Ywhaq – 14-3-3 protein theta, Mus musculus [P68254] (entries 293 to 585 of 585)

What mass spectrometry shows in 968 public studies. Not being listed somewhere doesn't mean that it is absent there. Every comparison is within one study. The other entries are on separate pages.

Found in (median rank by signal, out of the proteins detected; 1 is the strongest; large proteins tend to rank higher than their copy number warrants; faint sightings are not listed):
humerus [rank 170 of 240 (1 study)]
bone marrow neutrophils [rank 660 of 3700 (4 studies, 300 to 1000)]
alveolar macrophages [rank 690 of 4000 (1 study)]
IMG microglial cells [rank 960 of 7700 (2 studies, 390 to 1500)]
superior mesenteric artery [rank 540 of 2400 (1 study)]
BMA3.1A7 cells [rank 850 of 5500 (1 study)]
blood basophils [rank 700 of 3700 (1 study)]
liver-recruited macrophages [rank 780 of 4600 (1 study)]
intestinal villus [rank 370 of 1000 (1 study)]
small intestine epithelium [rank 750 of 4200 (2 studies, 490 to 1000)]
aortic arch [rank 510 of 1900 (2 studies, 400 to 620)]
right atrium [rank 860 of 5500 (2 studies, 540 to 1200)]
bone marrow-derived macrophages [rank 700 of 3600 (13 studies, middle half 340 to 780)]
gastric epithelial cells [rank 790 of 4400 (1 study)]
saliva [rank 630 of 2700 (1 study)]
skeletal muscle endothelial cells [rank 340 of 810 (1 study)]
bone marrow monocytes [rank 790 of 4100 (1 study)]
cecal submucosal edema [rank 560 of 2100 (1 study)]
osteoclasts [rank 720 of 3400 (1 study)]
cerebrospinal fluid [rank 540 of 1900 (4 studies, 310 to 780)]
right ventricle [rank 860 of 4800 (4 studies, 730 to 900)]
left atrium [rank 920 of 5300 (2 studies, 630 to 1200)]
Th17 cells [rank 700 of 3100 (1 study)]
aortic root [rank 640 of 2400 (1 study)]
periodontal ligament [rank 290 of 500 (1 study)]
liver [rank 910 of 4600 (92 studies, middle half 740 to 1200)]
cornea (Mus musculus with Homo sapiens) [rank 390 of 830 (1 study)]
lymph node T cells [rank 1100 of 7000 (1 study)]
lung endothelial cells [rank 410 of 900 (1 study)]
lacrimal gland [rank 530 of 1500 (1 study)]
heart [rank 840 of 3600 (33 studies, middle half 620 to 1100)]
left ventricle [rank 960 of 4700 (6 studies, 660 to 1100)]
bone marrow inflammatory monocytes [rank 1200 of 6700 (1 study)]
cornea [rank 420 of 880 (1 study)]
KP-1 cells [rank 870 of 3600 (1 study)]
hepatocytes [rank 870 of 3600 (6 studies, 370 to 2900)]
induced regulatory T cells [rank 900 of 3800 (1 study)]
diaphragm [rank 1200 of 6100 (1 study)]
embryonic heart ventricle [rank 330 of 500 (1 study)]
heart endothelial cells [rank 430 of 820 (1 study)]
cecal contents (microbial community with Mus musculus) [rank 650 of 1800 (1 study)]
colon epithelial cells [rank 1000 of 4700 (5 studies, 120 to 1400)]
ML-1 cells [rank 1300 of 7000 (1 study)]
primary hepatocytes [rank 1100 of 4900 (2 studies, 670 to 1500)]
soleus muscle [rank 990 of 4200 (7 studies, 700 to 2000)]
pulmonary artery smooth muscle cells [rank 720 of 2200 (1 study)]
muscle [rank 920 of 3500 (1 study)]
intestinal crypts [rank 980 of 3800 (2 studies, 710 to 1300)]
heart infarct border zone [rank 870 of 2900 (1 study)]
heart left ventricle [rank 880 of 2900 (7 studies, 320 to 1800)]
flexor digitorum brevis muscle [rank 700 of 1700 (1 study)]
liver sinusoidal endothelial cells [rank 1400 of 6500 (1 study)]
ascites [rank 670 of 1500 (2 studies, 660 to 680)]
femur [rank 1100 of 3700 (2 studies, 760 to 1500)]
sperm [rank 1200 of 4200 (3 studies, 550 to 1300)]
lung tumor-derived cells [rank 820 of 2000 (1 study)]
N9 microglia [rank 1500 of 6300 (1 study)]
cardiomyocytes [rank 1400 of 5800 (2 studies, 1100 to 1800)]
kidney (Mus musculus with Mouse kidney parvovirus) [rank 880 of 2100 (1 study)]
rectus femoris muscle [rank 1000 of 2700 (1 study)]
forearm bone [rank 1600 of 6400 (1 study)]
tibialis anterior muscle [rank 990 of 2500 (2 studies, 940 to 1000)]
tendon [rank 1100 of 3000 (2 studies, 920 to 1300)]
pelvis [rank 1600 of 6100 (1 study)]
blood myeloid cells [rank 1600 of 6000 (1 study)]
ear dermis [rank 920 of 2000 (1 study)]
gastrocnemius muscle [rank 1200 of 3400 (5 studies, 1000 to 2100)]
skeletal muscle [rank 1300 of 3700 (12 studies, middle half 920 to 1500)]
back skin dermis [rank 960 of 1900 (1 study)]
quadriceps muscle [rank 1300 of 3100 (3 studies, 1300 to 1700)]
calvaria [rank 1600 of 4600 (1 study)]
extensor digitorum longus muscle [rank 1400 of 3400 (2 studies, 910 to 1900)]
colon epithelium (Mus musculus with Citrobacter rodentium) [rank 2000 of 6300 (1 study)]
pancreatic ductal adenocarcinoma xenograft (Homo sapiens with Mus musculus) [rank 1300 of 2800 (1 study)]
skeletal muscle fibers [rank 1000 of 1700 (2 studies, 1000 to 1100)]
urine [rank 1200 of 2000 (1 study)]
hippocampal graft (Homo sapiens with Mus musculus) [rank 2300 of 7600 (1 study)]
dorsal root ganglion macrophages [rank 1200 of 1900 (1 study)]
lineage-negative bone marrow cells [rank 1900 of 4000 (1 study)]
triceps brachii muscle [rank 1400 of 2000 (1 study)]
mammary xenograft tumor (Homo sapiens with Mus musculus) [rank 4200 of 8100 (1 study)]

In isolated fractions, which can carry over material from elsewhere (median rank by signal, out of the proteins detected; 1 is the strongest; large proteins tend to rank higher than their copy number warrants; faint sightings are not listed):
cortical neuron neurites, neurites [rank 31 of 4500 (1 study)]
striatum, synaptosomes [rank 44 of 7800 (1 study)]
cortical neuron soma, soma [rank 52 of 5800 (1 study)]
iKras PDAC cells, OOPS organic phase [rank 37 of 2600 (1 study)]
cerebral cortex, cytosol [rank 77 of 8200 (1 study)]
brain microvessels, microvascular fragments [rank 82 of 9100 (1 study)]
hippocampus, cytosol [rank 79 of 7800 (1 study)]
hippocampus, soluble fraction [rank 38 of 1500 (1 study)]
E0771 LM2 cells, plasma membrane [rank 73 of 3300 (1 study)]
gonadal white adipocytes, culture medium [rank 110 of 6900 (1 study)]
pancreatic cancer cells, culture medium [rank 73 of 2800 (1 study)]
TKE2 cells, extracellular vesicles [rank 54 of 1200 (1 study)]
cortical cultures, culture medium (Mus musculus with Human alphaherpesvirus 1) [rank 80 of 2600 (1 study)]
Renca cells, extracellular vesicles [rank 50 of 840 (1 study)]
cultured cancer cell lines, extracellular vesicles [rank 69 of 1400 (1 study)]
cortical cultures, culture medium [rank 100 of 2500 (1 study)]
embryonic stem cells, cytosol [rank 120 of 3300 (1 study)]
inferior colliculus, synaptosome-enriched P2 fraction [rank 140 of 4700 (1 study)]
astrocytes, culture medium [rank 120 of 3400 (1 study)]
cortical neurons, membranes [rank 93 of 1900 (1 study)]
brain and spinal cord, myelin [rank 140 of 4400 (1 study)]
embryonic fibroblasts, cytoplasm [rank 100 of 2000 (1 study)]
bone marrow neutrophils, neutrophil extracellular traps (Mus musculus with SFTS virus) [rank 150 of 4200 (1 study)]
MIN6 cells, culture medium [rank 84 of 1100 (1 study)]
brain, extracellular vesicles [rank 120 of 2100 (3 studies, 100 to 240)]
67NR cells, extracellular vesicles [rank 59 of 510 (1 study)]
cerebral cortex, synaptosomes [rank 210 of 6400 (2 studies, 150 to 270)]
small intestine, extracellular vesicles [rank 81 of 900 (1 study)]
9091 pancreatic cancer cells, culture medium [rank 150 of 2700 (1 study)]
dermal microvascular endothelial cells, extracellular vesicles [rank 170 of 3300 (1 study)]
embryonic stem cells, mitotic chromosomes [rank 170 of 3100 (1 study)]
frontal cortex, synaptosomes [rank 180 of 3000 (1 study)]
bone marrow neutrophils, neutrophil extracellular traps [rank 220 of 4600 (1 study)]
small intestinal epithelial cells, cytosol [rank 230 of 4900 (1 study)]
mesothelial cells, cytosol [rank 220 of 4200 (1 study)]
K7M2 cells, extracellular vesicles [rank 89 of 700 (1 study)]
Melan-A cells, extracellular vesicles [rank 97 of 830 (1 study)]
cortical neurons, axons [rank 120 of 1100 (1 study)]
cerebellum, synaptic membranes [rank 200 of 3000 (1 study)]
hippocampus, synaptosomes [rank 230 of 3900 (6 studies, 150 to 470)]
primary neurons, culture medium [rank 85 of 470 (1 study)]
cancer-associated fibroblasts, culture medium [rank 230 of 3400 (1 study)]
stem cells, chromatin [rank 260 of 4300 (1 study)]
8661 pancreatic cancer cells, culture medium [rank 210 of 2600 (1 study)]
C2C12 cells, cytoplasm [rank 340 of 6900 (1 study)]
B16-F10 cells, extracellular vesicles [rank 160 of 1400 (2 studies, 98 to 220)]
MC38 cells, culture medium [rank 180 of 1800 (1 study)]
T-cell blasts, T-cell immunological synaptosomes [rank 250 of 3300 (1 study)]
cerebellar neurons, axons [rank 150 of 1100 (1 study)]
4T1 cells, extracellular vesicles [rank 140 of 1100 (1 study)]
iKras PDAC cells, RNA-bound proteins (OOPS interface) [rank 210 of 2200 (1 study)]
lung, nuclear extract [rank 390 of 7400 (1 study)]
synaptosomes [rank 220 of 2300 (2 studies, 160 to 280)]
hippocampus, FACS-sorted mossy fiber synaptosomes [rank 230 of 2400 (1 study)]
brain, synaptosomes [rank 200 of 1800 (1 study)]
brain endothelial cells, culture medium [rank 210 of 2000 (1 study)]
MC3T3-E1 cells, matrix vesicles [rank 190 of 1600 (1 study)]
lung, extracellular vesicles [rank 250 of 2600 (1 study)]
spinal cord, insoluble fraction [rank 300 of 3800 (1 study)]
brain, myelin [rank 130 of 640 (3 studies, 120 to 320)]
MH-S cells, extracellular vesicles [rank 330 of 4300 (1 study)]
cytotoxic T cells, extracellular vesicles [rank 130 of 590 (1 study)]
brain, mitochondria [rank 260 of 2400 (3 studies, 190 to 330)]
bone marrow-derived macrophages, culture medium [rank 190 of 1200 (1 study)]
epiblast stem cells, chromatin [rank 350 of 4000 (1 study)]
striatum synaptosomes, synaptosomes [rank 290 of 2500 (1 study)]
early differentiated embryonic stem cells, chromatin [rank 390 of 4200 (1 study)]
bone marrow, cytoplasm [rank 520 of 7300 (1 study)]
Melan-a cells, culture medium [rank 180 of 850 (1 study)]
pancreas, soluble fraction [rank 390 of 4000 (1 study)]
brain, synaptoneurosomes [rank 400 of 4300 (1 study)]
mast cell intracellular traps, secretome [rank 130 of 440 (1 study)]
brain endothelial cells, extracellular vesicles [rank 440 of 4900 (1 study)]
GT1-7 cells, mitochondria [rank 370 of 3400 (1 study)]
cytotoxic T cells, culture medium [rank 210 of 1000 (1 study)]
Tm1 cells, culture medium [rank 200 of 940 (1 study)]
GT1-7 cells, light organelle pellet [rank 380 of 3500 (1 study)]
embryonic fibroblasts, membranes [rank 400 of 3700 (1 study)]
cerebral cortex, synaptic fraction [rank 270 of 1700 (1 study)]
bone marrow c-Kit+ cells, culture medium [rank 220 of 1000 (1 study)]
striatum, synaptic membranes [rank 360 of 2700 (2 studies, 200 to 530)]
MIN6 cells, extracellular vesicles [rank 230 of 1100 (1 study)]
4T1 cells, big extracellular vesicles [rank 180 of 620 (1 study)]
dental epithelium, nucleus [rank 320 of 2000 (1 study)]
T-cell blasts, exosomes [rank 420 of 3100 (1 study)]
cerebral cortex, synaptoneurosomes [rank 550 of 5500 (2 studies, 480 to 630)]
testis, 80S ribosomes [rank 280 of 1400 (1 study)]
embryonic stem cells, chromatin [rank 460 of 3500 (5 studies, 390 to 1100)]
Engelbreth-Holm-Swarm sarcoma, extracellular matrix [rank 310 of 1600 (1 study)]
hepatic stellate cells, cytosol [rank 430 of 3100 (1 study)]
pancreas, extracellular matrix-enriched fraction [rank 270 of 1200 (1 study)]
hepatocytes, culture medium [rank 290 of 1400 (1 study)]
B16-F1 cells, extracellular vesicles [rank 300 of 1500 (1 study)]
hippocampus, synaptic membranes [rank 430 of 2900 (1 study)]
3T3-J2 fibroblasts, culture medium [rank 260 of 1100 (1 study)]
brain, membranes [rank 490 of 3700 (4 studies, 180 to 610)]
induced regulatory T cells, cell surface [rank 390 of 2400 (1 study)]
embryonic stem cells, acid-extracted histones [rank 280 of 1200 (1 study)]
hippocampus, P2 membrane fraction [rank 440 of 2900 (1 study)]
prefrontal cortex, synaptic membranes [rank 450 of 3100 (1 study)]
B16-F1R2 cells, extracellular vesicles [rank 320 of 1500 (1 study)]
lung, soluble fraction [rank 370 of 1900 (1 study)]
sciatic nerve, myelin [rank 270 of 1000 (1 study)]
Neuro-2a cells, soluble fraction [rank 300 of 1300 (1 study)]
embryonic stem cells, nucleus [rank 550 of 4200 (3 studies, 110 to 680)]
tail tendon, soluble fraction [rank 450 of 2600 (1 study)]
cerebral cortex, synaptic membranes [rank 300 of 1100 (1 study)]
SCLC cells, extracellular vesicles [rank 430 of 2300 (1 study)]
lung, insoluble fraction [rank 410 of 2000 (1 study)]
brain, synaptic vesicles [rank 520 of 3100 (1 study)]
reprogrammed hepatocytes, culture medium [rank 390 of 1700 (1 study)]
kidney, nuclear extract [rank 820 of 7200 (1 study)]
liver, cytoplasm [rank 790 of 6600 (1 study)]
embryonic stem cells, nuclear extract [rank 630 of 3200 (2 studies, 390 to 860)]
retina photoreceptor segments, photoreceptor segments [rank 610 of 3000 (1 study)]
liver, post-nuclear supernatant [rank 700 of 3800 (1 study)]
retina outer nuclear layer, outer nuclear layer [rank 720 of 3200 (1 study)]
brain, nucleus [rank 710 of 3100 (1 study)]
embryonic fibroblasts, culture medium [rank 600 of 2200 (2 studies, 220 to 980)]
small intestinal epithelial cells, membranes [rank 1100 of 6400 (1 study)]
liver, membranes [rank 880 of 3500 (1 study)]
bone marrow, membranes [rank 1500 of 8500 (1 study)]
primary myoblasts, cytoplasm [rank 1000 of 3800 (1 study)]
mesothelial cells, membranes [rank 1300 of 6000 (1 study)]
retina, membranes [rank 1200 of 4200 (1 study)]
brown adipose tissue, mitochondria [rank 1300 of 4300 (1 study)]

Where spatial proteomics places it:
cytosol [RAW264.7 cells]

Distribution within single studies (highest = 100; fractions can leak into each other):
cerebellum 100, telencephalon 78, spleen 58, lung 46, down to heart 25
brain 100, kidney 27, liver 27
spleen 100, thymus 99, lung 29, kidney 20
4-cell embryo 100, late 2-cell embryo 90, MII oocytes 86, morula 86, down to blastocyst 34
brain 100, kidney 35, liver 24
brain 100, gonadal adipose tissue 72, lung 66, large intestine 65, down to skeletal muscle 16
dorsal spinal cord 100, dorsal root ganglion 87, sciatic nerve 77, paw skin 40
fractions of neural stem cells: cytosol 100, whole 52, nucleus 11

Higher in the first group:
obese vs lean mice, ultracentrifugation-isolated AdEVs — adipocyte-derived extracellular vesicles from epididymal white adipose tissue of male C57BL/6J mice, isolated by ultracentrifugation — 1.8-fold (n=4)
Lamp2a knockout vs wild type — cortex and hippocampus of mouse brain — 1.5-fold (n=3)
18 months vs 3 months of age, A30P transgenic — cerebrospinal fluid of mice — 2.8-fold (n=6)
48 h of epiblast-like cell induction vs untreated — mouse embryonic stem cells (E14TG2a) differentiated towards epiblast-like cells — 1.6-fold (n=4)
2iL to serum/LIF for 7 days vs 2iL — mouse E14Tg2a embryonic stem cells — 1.6-fold (n=3)
COX10 knockout vs wild type — gastrocnemius muscle of adult male mice — 1.6-fold (n=3)
heterozygous Chchd10 mutant knock-in vs wild type — heart tissue of mice — 1.4-fold (n=4)
unilateral ureteral obstruction vs sham operation — kidney of adult mice — 1.6-fold (n=5)
MYC-driven hepatocellular carcinoma (MYC on) vs normal liver (MYC off) — liver of LAP-tTA/tetO-MYC mice — 2.1-fold (n=9)
hepatocyte Tsc1 knockout with RagA GTP vs wild type — livers of adult female mice after 24 h fasting — 1.4-fold (n=4)
hepatocyte-specific Atg7 knockout vs control — cytoplasmic fraction of livers from 3-month-old C57BL/6 mice — 1.6-fold
lorlatinib vs DMSO — mouse lung tumor-derived cells expressing Eml4-Alk variant 1 — 3.8-fold (n=4)
IgE, IL-4 and IL-33 vs untreated — cultured primary mouse mast cells — 1.5-fold (n=4)
obese-mouse adipocyte EVs (ultracentrifugation) vs vehicle — SILAC heavy-labelled mouse MIN6 insulinoma cells — 1.9-fold (n=4)
E17 vs E15.5 — polysome fraction from neocortex of CD-1 mice — 1.6-fold (n=3)
postnatal day 5 vs day 2 — oocytes isolated from mouse ovaries — 2.1-fold (n=6)
Pkp2 conditional knockout vs control — right ventricle of mice — 2.6-fold (n=5)
smooth muscle-specific LRP1 knockout vs wild type — superior mesenteric artery of 14-week-old mice — 2.7-fold (n=4)
exercise training vs sedentary — triceps muscle of mice — 1.7-fold (n=5)

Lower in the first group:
low-quality vs standard-quality feeder layer, medium at 6 h — conditioned medium of lethally irradiated mouse 3T3-J2 fibroblast feeder cells — 1.6-fold (n=3)
angiotensin II infusion vs saline — aorta segments of adult male Apoe-/- mice — 1.6-fold (n=48)
blastocyst vs full-grown oocyte — blastocysts from C57BL/6J female x PWK/PhJ male mice, cultured in vitro from 8-cell embryos vs full-grown oocytes of C57BL/6J female mice — 4.9-fold (n=2)
wild-type C. rodentium-attached cells (6 dpi) vs uninfected — EpCAM+ colonic epithelial cells sorted from distal colon of C57BL/6 mice — 2.1-fold (n=3)
CRM12 C. rodentium-attached cells (6 dpi) vs uninfected — EpCAM+ colonic epithelial cells sorted from distal colon of C57BL/6 mice — 2-fold (n=3)
C. rodentium-attached vs non-attached cells, wild-type infection at 6 dpi — EpCAM+ colonic epithelial cells sorted from distal colon of C57BL/6 mice — 1.6-fold (n=3)
C. rodentium-attached vs non-attached cells, CRM12 infection at 6 dpi — EpCAM+ colonic epithelial cells sorted from distal colon of C57BL/6 mice — 1.5-fold (n=3)
CYLD-deficient vs wild-type, day 3 of reprogramming — mouse embryonic fibroblasts and early iPSC colonies during reprogramming with Yamanaka factors — 2.1-fold (n=3)
CYLD-deficient vs wild-type, day 4 of reprogramming — mouse embryonic fibroblasts and early iPSC colonies during reprogramming with Yamanaka factors — 2-fold (n=3)
RAPIDASH eluate vs sucrose cushion pellet — ribosome-associated proteins enriched by RAPIDASH from mouse E14 embryonic stem cells vs ribosome-containing sucrose cushion pellet from mouse E14 embryonic stem cells — 1.5-fold (n=3)
4 weeks high-fat diet then 4 weeks chow vs 8 weeks regular chow — epididymal visceral white adipose tissue of mice — 1.6-fold (n=5)
day 4 neutrophils vs day 0 progenitors, control cells — neutrophils differentiated from mouse Hoxb8 cells for 4 days vs mouse Hoxb8 cell-derived progenitors, before differentiation — 2-fold (n=3)
wild-type Citrobacter rodentium infection vs uninfected — intestinal epithelial cells isolated from the colon of mice — 1.5-fold (n=2)
DEN-induced tumor vs saline-treated liver — mitochondria isolated from liver of adult C3H/HeJ mice — 1.7-fold (n=8)
day 21 vs day 7 of osteogenic differentiation — matrix vesicles isolated from extracellular matrix of MC3T3-E1 mouse osteoblast cultures — 2.1-fold (n=3)
osmotic stress (sucrose 450 mosm/L, 24 h) vs control medium, both mock transfected — mouse embryonic fibroblast (MEF) cells — 1.7-fold (n=5)
RANKL vs no RANKL, both with M-CSF and arginine — preosteoclasts derived from mouse bone marrow cells cultured with M-CSF — 1.7-fold (n=4)
zileuton vs vehicle gel, both with imiquimod — back skin of adult mice — 1.5-fold (n=6)

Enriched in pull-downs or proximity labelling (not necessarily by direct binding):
Regnase-3 pull-down vs rat IgG isotype control — anti-Regnase-3 immunoprecipitates from mouse bone marrow-derived mast cells — 6.8-fold (n=3)
anti-gephyrin antibody 3B11 pull-down vs control IgG pull-down — pull-downs with anti-gephyrin or control binders from cortex and hippocampus lysates of adult C57BL/6J mice vs pull-downs with control IgG from cortex and hippocampus lysates of adult C57BL/6J mice — 3.2-fold (n=3, technical repeats)
IRSp53-GFP pull-down vs GFP alone, both untreated — anti-GFP pull-downs from mouse CAD cells — 3-fold (n=5)
anti-14-3-3θ pull-down vs rabbit IgG pull-down in Cre control mice — anti-14-3-3θ pull-downs from cortex of 3-month-old mice vs rabbit IgG control pull-downs from cortex of 3-month-old mice — 55-fold (n=12)
wild-type bait pull-down vs control pull-down — affinity pull-downs from cultured mouse cells — 3.5-fold (n=3)
10 µM sterculic acid vs vehicle, no LPS — streptavidin pull-downs of biotin-tetrazine clicked proteins from mouse DC2.4 dendritic cells — 3-fold (n=3)
10 µM sterculic acid vs vehicle, both after 100 ng/mL LPS for 24 h — streptavidin pull-downs of biotin-tetrazine clicked proteins from mouse DC2.4 dendritic cells — 2.9-fold (n=3)
AMPK-alpha pull-down vs normal IgG pull-down, after sciatic nerve axotomy — immunoprecipitates from lysed sciatic dorsal root ganglia of adult mice — 2.1-fold (n=2)
anti-GR pull-down vs IgG pull-down, in wild-type cells — anti-GR ChIP pull-downs from mouse embryonic fibroblasts — 2.9-fold (n=3)
wild-type Morc3-3xFLAG rescue pull-down vs untagged control pull-down — anti-FLAG pull-downs from crosslinked chromatin of mouse embryonic stem cells — 4.2-fold (n=3)
HDAC6 pull-down in wild-type vs HDAC6 knockout cells, both unstressed — anti-HDAC6 pull-downs from mouse fibroblast cells — 2.3-fold (n=3)
BirA*-PINCH proximity labelling vs BirA* control — streptavidin pull-downs of biotinylated proteins from mouse im-PSC-C2 pancreatic fibroblasts — 2.4-fold (n=3)
GFP-liprin-α1 pull-down vs GFP alone, basal glucose — anti-GFP pull-downs from mouse MIN6 cells expressing GFP-liprin-α1 vs anti-GFP pull-downs from mouse MIN6 cells expressing GFP — 23-fold (n=3)
Avi-PLEKHS1 pull-down vs untagged control pull-down, Pten wild type — streptavidin pull-downs from prostate of mice — 4.5-fold (n=2)
Avi-PLEKHS1 pull-down vs untagged control pull-down, Pten knockout — streptavidin pull-downs from prostate of mice — 15-fold (n=3)

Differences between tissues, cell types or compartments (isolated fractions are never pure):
MoVes vs large EVs — extracellular vesicles from mouse 4T1 breast cancer cells — 1.6-fold lower (n=3)
pericentric heterochromatin vs whole nuclei, brain — Mus musculus brain — 15-fold lower (n=3)
brain capillary fraction vs whole brain lysate — Mus musculus — 11-fold lower (n=4)
isolated brain endothelial cells vs full brain tissue — Mus musculus — 1.9-fold lower (n=4)
cerebellum vs hippocampus, males — Mus musculus synaptic membranes — 1.6-fold higher (n=4)
kidney vs brain — Mus musculus — 3.7-fold lower (n=2)
kidney vs brain — Mus musculus — 2.9-fold lower (n=2)
kidney vs liver, ZT4 — Mus musculus nuclear extract — 3.3-fold higher (n=3)
kidney vs liver, ZT7 — Mus musculus nuclear extract — 3.5-fold higher (n=3)
liver vs brain — Mus musculus — 3.8-fold lower (n=2)
liver vs brain — Mus musculus — 4.1-fold lower (n=2)
lung vs liver — Mus musculus membranes — 4.2-fold higher (n=3)
lung vs liver, ZT7 — Mus musculus nuclear extract — 7.4-fold higher (n=3)
lung vs liver, ZT10 — Mus musculus nuclear extract — 2.8-fold higher (n=3)
nucleus vs whole cell input — mouse neural stem cells — 5-fold lower (n=4)
nucleus vs cytosol — mouse neural stem cells — 9.8-fold lower (n=4)
sorted mast cells vs total peritoneal exudate cells — Mus musculus — 2-fold higher (n=6)
epithelial cell-enriched fraction vs whole jejunum tissue — Mus musculus — 2.5-fold lower (n=9)
TIS vs parental cell lysate — Mus musculus T-cell blasts — 3-fold higher (n=3)
exosomes vs parental cell lysate — Mus musculus T-cell blasts — 2-fold higher (n=3)
TIS vs parental cell lysate — Mus musculus T-cell blasts — 2.8-fold higher (n=3)
exosomes vs parental cell lysate — Mus musculus T-cell blasts — 1.5-fold higher (n=3)
telencephalon vs cerebellum — Mus musculus — 1.3-fold lower (n=4)
tendon vs central muscle — soleus muscle of mice, dissected into parts — quantified only in tendon (n=4)
tendon vs muscle-tendon junction — soleus muscle of mice, dissected into parts — quantified only in tendon (n=4)